Title: Mouse cecal microbiota metabolites after in vitro exposure to a high dose of tempol

Tempol is a stable nitroxide free radical and antioxidant that mimics superoxide dismutase and is known to remodel the gut microbial community in mice. Here, cecal contents from male C57BL/6J mice were incubated with 1 mg/mL tempol or without it for 4 h under strict anaerobic conditions. Metabolites were then extracted from the washed microbial cell pellet and analysed by LC-MS in negative ion mode.

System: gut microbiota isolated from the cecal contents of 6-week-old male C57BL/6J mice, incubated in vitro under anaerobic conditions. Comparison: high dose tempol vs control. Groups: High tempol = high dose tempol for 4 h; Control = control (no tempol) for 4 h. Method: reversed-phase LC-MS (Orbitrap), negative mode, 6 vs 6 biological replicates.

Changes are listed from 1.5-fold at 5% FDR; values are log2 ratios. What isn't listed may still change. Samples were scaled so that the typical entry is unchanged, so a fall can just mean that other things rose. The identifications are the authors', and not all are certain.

Of 79 compounds tested, 4 were higher and 4 lower in “High tempol” than in “Control”.

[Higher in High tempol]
Aspartyl-leucyl-serine: +4.7, 6/6 agree; Fructose 1,6-bisphosphate: +0.9, 6/6 agree; Ribulose 5-phosphate: +0.9, 6/6 agree; Deoxyribose phosphate: +0.8, 6/6 agree.

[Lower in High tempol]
N-Acetylglutamine: -4.8, 5/6 agree; Methylmalonic acid: -0.9, 6/6 agree; 4-Hydroxyphenyllactic acid: -0.8, 6/6 agree; Gluconic acid: -0.7, 6/6 agree.

Sugar-phosphate intermediates of glycolysis and the pentose phosphate pathway (fructose 1,6-bisphosphate, ribulose 5-phosphate) and deoxyribose phosphate are higher, consistent with disturbed central carbon metabolism. Gluconic acid and the microbial aromatic product 4-hydroxyphenyllactic acid are lower. The very large shifts in a tripeptide and in N-acetylglutamine should be interpreted with caution.